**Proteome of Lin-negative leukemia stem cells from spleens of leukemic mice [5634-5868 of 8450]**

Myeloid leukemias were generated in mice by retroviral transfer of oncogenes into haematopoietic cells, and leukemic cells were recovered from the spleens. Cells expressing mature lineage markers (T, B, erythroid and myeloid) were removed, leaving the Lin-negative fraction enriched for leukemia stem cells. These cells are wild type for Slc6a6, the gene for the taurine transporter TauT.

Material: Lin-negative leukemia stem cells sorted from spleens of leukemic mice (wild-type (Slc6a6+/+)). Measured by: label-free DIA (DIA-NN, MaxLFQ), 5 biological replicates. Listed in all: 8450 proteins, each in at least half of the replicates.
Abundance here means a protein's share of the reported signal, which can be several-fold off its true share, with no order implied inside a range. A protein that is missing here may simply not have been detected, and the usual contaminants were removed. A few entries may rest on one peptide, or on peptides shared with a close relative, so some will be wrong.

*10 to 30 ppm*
  2310061I04Rik
  Abcc4
  Acp5
  Agap3
  Alas2
  Alg6
  Ap4e1
  Arhgap11a
  Arhgap12
  Arhgef6
  Armcx3
  Armh3
  Arnt
  Atf6b
  Atp2b4
  Atp6v0c
  Atp8b2
  B3glct
  B3GNT2
  Bicral
  Bltp1
  Bora
  Brf1
  Cabin1
  Camk1d
  Cant1
  Capn7
  Capn8
  Cblb
  Cbx4
  Ccdc92
  Ccnc
  Cd74
  Cdpf1
  Cenpp
  Cep250
  Cep350
  Cep63
  Cib1
  Cks1b
  Cldnd1
  Clk1
  Cmtm3
  Commd1
  Crat
  Crtc2
  Csrp2
  Csrp3
  Cyb5r4
  Cyp11a1
  D17h6s53e
  Dalrd3
  Dcp1b
  Dgkd
  Dhrsx
  Dhx40
  Diaph2
  Drosha
  Dtnbp1
  Dus4l
  Dusp3
  Eng
  Entpd5
  Exog
  Fam120c
  Fastkd1
  Fcgr2
  Fiz1
  Fkbpl
  Gga3
  Gid4
  Gimap9
  Glce
  Gm14325
  Gm55359
  Golga4
  Gon4l
  Gp1bb
  Gpr107
  Grn
  Gstcd
  Gucy1a2
  H2-DMb1
  Haus8
  Hdac6
  Hddc2
  Hif1an
  Hmces
  Hmgxb4
  Hnf4a
  Hps3
  Ica1
  Icam1
  Ifit1
  Igf2r
  Inpp5f
  Iqsec1
  Itih4
  Kat14
  Kdm8
  Kiaa0319l
  Kit
  Kmt2a
  Knstrn
  Ksr1
  Lamc1
  Larp1b
  Lin54
  Lipt1
  Lmf1
  Lrrc8a
  Lrrcc1
  Lsm10
  Malt1
  Mapkap1
  Marcksl1
  Mettl15
  Mfsd2b
  Mllt3
  Mns1
  Mnt
  Msantd4
  Msrb2
  Mthfsl
  Mtif3
  Mtmr6
  Mto1
  Myo19
  Myo1e
  Naip2
  Nat9
  Ndor1
  Ndufaf6
  Nf1
  Nfkbib
  Nme6
  Notch2
  Nrbf2
  Nucb2
  Nudt13
  Nudt8
  Oma1
  Optn
  Osbpl2
  Otud5
  Palm
  Pan2
  Pbx2
  Pcgf1
  Pdcl
  Pde4dip
  Pdlim2
  Pdss2
  Pgs1
  Pigg
  Pigx
  Pik3ca
  Plin2
  Plod1
  Pomgnt1
  Ppp1r35
  Ppp2r2d
  Prepl
  Ptpn9
  Ptpra
  Pwwp3a
  Q922C1 Uncharacterized protein C19orf44 homolog
  Q99KU6 Bombesin receptor-activated protein C6orf89 homolog
  R3hcc1l
  Rab5if
  Reep3
  Rexo1
  Rffl
  Rgs12
  Rmnd1
  Rnaseh1
  Rnf121
  Rnf149
  Rnf169
  Rpap2
  Rrp36
  Sacs
  Sdf2
  Sema4a
  Serinc5
  Serpina1d
  Siah1a
  Sla2
  Slamf1
  Slc11a2
  Slc35e1
  Slc37a4
  Slc43a1
  Smpd2
  Soat1
  Spc25
  Srf
  St3gal6
  Stard10
  Sugp2
  Supt20h
  Suv39h2
  Svbp
  Tmem123
  Tmem179b
  Tmem41b
  Tmem9
  Tomm40l
  Tsc22d2
  Tspan13
  Tspan32
  Tst
  Ttc13
  Tubgcp4
  Tusc3
  Txnrd3
  Tysnd1
  Ube2q2
  Ubr3
  Urgcp
  Vps13d
  Wdr90
  Whr1
  Wnt10a
  Ybey
  Zbtb14
  Zcchc10
  Zdhhc3
  Zdhhc6
  Zfp266
  Zfp646
  Zmym3
  Znf48
  Znf668
  Zng1